npc-2 (Nascent polypeptide-associated complex subunit beta), Neurospora crassa [Q7SDU4]

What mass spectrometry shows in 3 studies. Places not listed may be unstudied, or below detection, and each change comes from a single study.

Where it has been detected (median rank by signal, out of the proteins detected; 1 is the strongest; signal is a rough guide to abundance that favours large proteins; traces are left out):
- conidia; rank 290 of 3600 (1 study)
- mycelium; rank 540 of 3600 (1 study)
- cultured cells; rank 510 of 3200 (2 studies, 330 to 690)